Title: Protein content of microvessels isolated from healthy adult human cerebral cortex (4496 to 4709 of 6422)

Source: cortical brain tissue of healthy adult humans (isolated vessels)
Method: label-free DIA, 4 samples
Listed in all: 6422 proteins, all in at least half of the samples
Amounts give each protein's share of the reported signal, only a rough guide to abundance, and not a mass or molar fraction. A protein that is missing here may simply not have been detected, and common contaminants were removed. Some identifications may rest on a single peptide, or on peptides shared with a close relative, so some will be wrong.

4496. HLA-DPB1 — 8.3 ppm
4497. ITPRID2 — 8.3 ppm
4498. TYMP — 8.3 ppm
4499. RTCA — 8.3 ppm
4500. RCC1L — 8.3 ppm
4501. APOM — 8.3 ppm
4502. PPP2R5B — 8.3 ppm
4503. NCK2 — 8.3 ppm
4504. CAB39L — 8.3 ppm
4505. DDX24 — 8.3 ppm
4506. FIG4 — 8.3 ppm
4507. ABR — 8.3 ppm
4508. NAT8L — 8.3 ppm
4509. RBP1 — 8.3 ppm
4510. RFX1 — 8.3 ppm
4511. POP1 — 8.3 ppm
4512. CDK7 — 8.3 ppm
4513. MMP2 — 8.3 ppm
4514. ENPP2 — 8.2 ppm
4515. RBP4 — 8.2 ppm
4516. CPT1C — 8.2 ppm
4517. GTF2F2 — 8.2 ppm
4518. PIR — 8.2 ppm
4519. ARHGAP42 — 8.2 ppm
4520. CIB1 — 8.2 ppm
4521. TIMM13 — 8.2 ppm
4522. CTR9 — 8.2 ppm
4523. PRP4K — 8.2 ppm
4524. ASAP1 — 8.2 ppm
4525. GPAT4 — 8.2 ppm
4526. CHDH — 8.2 ppm
4527. PHF14 — 8.2 ppm
4528. PLA2G4C — 8.2 ppm
4529. GNG5B/GNG5 — 8.2 ppm
4530. COPS8 — 8.2 ppm
4531. VPS13D — 8.2 ppm
4532. TRAPPC11 — 8.2 ppm
4533. BSN — 8.2 ppm
4534. HECTD4 — 8.2 ppm
4535. DIAPH1 — 8.1 ppm
4536. DDX47 — 8.1 ppm
4537. ENDOG — 8.1 ppm
4538. TMEM126B — 8.1 ppm
4539. PPM1G — 8.1 ppm
4540. MICU3 — 8.1 ppm
4541. SPART — 8.1 ppm
4542. PTPMT1 — 8.1 ppm
4543. PTP4A2 — 8.1 ppm
4544. ARHGEF37 — 8.1 ppm
4545. NDUFAF1 — 8.1 ppm
4546. NOL4/NOL4L — 8.1 ppm
4547. SERINC5 — 8.1 ppm
4548. EXOSC1 — 8.1 ppm
4549. YPEL5 — 8.1 ppm
4550. COG7 — 8.1 ppm
4551. TBCA — 8.1 ppm
4552. SEC23B — 8.1 ppm
4553. ZNRF2 — 8 ppm
4554. MFF — 8 ppm
4555. GTF2H2/GTF2H2C — 8 ppm
4556. TECPR1 — 8 ppm
4557. NEK7 — 8 ppm
4558. CLPX — 8 ppm
4559. SDR9C7 — 8 ppm
4560. PPP1R8 — 8 ppm
4561. IMP4 — 8 ppm
4562. STAM2 — 8 ppm
4563. APBA1 — 8 ppm
4564. GAB1 — 8 ppm
4565. BACC1 — 8 ppm
4566. DSG3 — 8 ppm
4567. PPIL3 — 8 ppm
4568. ANKRD29 — 8 ppm
4569. CIAO1 — 8 ppm
4570. MROH1 — 8 ppm
4571. CLMN — 8 ppm
4572. SUSD5 — 7.9 ppm
4573. STXBP5L — 7.9 ppm
4574. AIDA — 7.9 ppm
4575. TAB1 — 7.9 ppm
4576. LRP2 — 7.9 ppm
4577. THOP1 — 7.9 ppm
4578. TLCD3A — 7.9 ppm
4579. STAU2 — 7.9 ppm
4580. CIAPIN1 — 7.9 ppm
4581. FAF1 — 7.9 ppm
4582. DIS3 — 7.9 ppm
4583. JPH2 — 7.9 ppm
4584. INTS6 — 7.9 ppm
4585. FAM185A — 7.9 ppm
4586. ST3GAL1 — 7.9 ppm
4587. COPZ1 — 7.9 ppm
4588. DEPTOR — 7.9 ppm
4589. SARNP — 7.9 ppm
4590. SERPINF2 — 7.9 ppm
4591. SRRM2 — 7.9 ppm
4592. NBN — 7.9 ppm
4593. HIKESHI — 7.9 ppm
4594. MAP7D1 — 7.8 ppm
4595. FXR2 — 7.8 ppm
4596. HID1 — 7.8 ppm
4597. MRPS9 — 7.8 ppm
4598. DHX8 — 7.8 ppm
4599. GLTP — 7.8 ppm
4600. RCL1 — 7.8 ppm
4601. ADCK1 — 7.8 ppm
4602. WDR37 — 7.8 ppm
4603. QPCT — 7.8 ppm
4604. SDC2 — 7.8 ppm
4605. IVL — 7.8 ppm
4606. RPRD1A — 7.8 ppm
4607. GALNT18 — 7.8 ppm
4608. RAPH1 — 7.8 ppm
4609. SFN — 7.8 ppm
4610. CARHSP1 — 7.7 ppm
4611. SRPK1 — 7.7 ppm
4612. KRTCAP2 — 7.7 ppm
4613. MT-ND2 — 7.7 ppm
4614. LYAR — 7.7 ppm
4615. ZMYND8 — 7.7 ppm
4616. TBC1D22A — 7.7 ppm
4617. PPP6R1 — 7.7 ppm
4618. SLC40A1 — 7.7 ppm
4619. HDAC6 — 7.7 ppm
4620. VPS25 — 7.7 ppm
4621. TSC2 — 7.7 ppm
4622. ASTN1 — 7.7 ppm
4623. PRKCH — 7.7 ppm
4624. BAD — 7.7 ppm
4625. DAD1 — 7.7 ppm
4626. KCNA1 — 7.7 ppm
4627. SBSPON — 7.7 ppm
4628. AP5M1 — 7.7 ppm
4629. DENND4C — 7.7 ppm
4630. ATPAF2 — 7.6 ppm
4631. ERCC2 — 7.6 ppm
4632. MIEF1 — 7.6 ppm
4633. VPS35L — 7.6 ppm
4634. CLEC3B — 7.6 ppm
4635. GAN — 7.6 ppm
4636. CARMIL1 — 7.6 ppm
4637. RFC5 — 7.6 ppm
4638. ZDHHC6 — 7.6 ppm
4639. EBF1 — 7.6 ppm
4640. HOMER1 — 7.6 ppm
4641. AARS2 — 7.6 ppm
4642. PRPSAP1 — 7.6 ppm
4643. SH3BP4 — 7.6 ppm
4644. BRINP1 — 7.6 ppm
4645. LZTS1 — 7.6 ppm
4646. ENTPD2 — 7.6 ppm
4647. SARAF — 7.6 ppm
4648. DGKZ — 7.6 ppm
4649. ALDH3B1 — 7.6 ppm
4650. PRRC2C — 7.6 ppm
4651. SCAF4 — 7.5 ppm
4652. CHMP2B — 7.5 ppm
4653. YIPF3 — 7.5 ppm
4654. GATB — 7.5 ppm
4655. ARR3 — 7.5 ppm
4656. LIG4 — 7.5 ppm
4657. EMILIN1 — 7.5 ppm
4658. TSPAN11 — 7.5 ppm
4659. CYP1B1 — 7.5 ppm
4660. TOR1B — 7.5 ppm
4661. NOC4L — 7.5 ppm
4662. TMEM260 — 7.5 ppm
4663. SMNDC1 — 7.5 ppm
4664. SLC46A1 — 7.5 ppm
4665. PNMA8B — 7.5 ppm
4666. TAX1BP3 — 7.5 ppm
4667. NUDT8 — 7.4 ppm
4668. NUDT12 — 7.4 ppm
4669. NOSIP — 7.4 ppm
4670. SLC16A7 — 7.4 ppm
4671. GOLGB1 — 7.4 ppm
4672. MOB2 — 7.4 ppm
4673. SEC24D — 7.4 ppm
4674. SBF2 — 7.4 ppm
4675. VPS8 — 7.4 ppm
4676. INPP4B — 7.4 ppm
4677. MRPS33 — 7.4 ppm
4678. SHTN1 — 7.4 ppm
4679. CSNK1G1 — 7.4 ppm
4680. MTARC1 — 7.4 ppm
4681. CYSLTR2 — 7.4 ppm
4682. IGBP1 — 7.4 ppm
4683. RNF31 — 7.3 ppm
4684. TUBGCP4 — 7.3 ppm
4685. MAD1L1 — 7.3 ppm
4686. TRIP10 — 7.3 ppm
4687. MTMR9 — 7.3 ppm
4688. NCOA7 — 7.3 ppm
4689. GIT2 — 7.3 ppm
4690. FARS2 — 7.3 ppm
4691. RNF13 — 7.3 ppm
4692. NME4 — 7.3 ppm
4693. OPTN — 7.3 ppm
4694. DIABLO — 7.3 ppm
4695. CZIB — 7.3 ppm
4696. PRUNE2 — 7.2 ppm
4697. PDLIM4 — 7.2 ppm
4698. ARFGEF1 — 7.2 ppm
4699. TCN2 — 7.2 ppm
4700. FAM241A — 7.2 ppm
4701. MRPS15 — 7.2 ppm
4702. MAPK8IP3 — 7.2 ppm
4703. ADAMTSL5 — 7.2 ppm
4704. AMIGO1 — 7.2 ppm
4705. TM2D1 — 7.2 ppm
4706. BOP1 — 7.2 ppm
4707. SRRM1 — 7.2 ppm
4708. PTPRM — 7.2 ppm
4709. SMAP2 — 7.2 ppm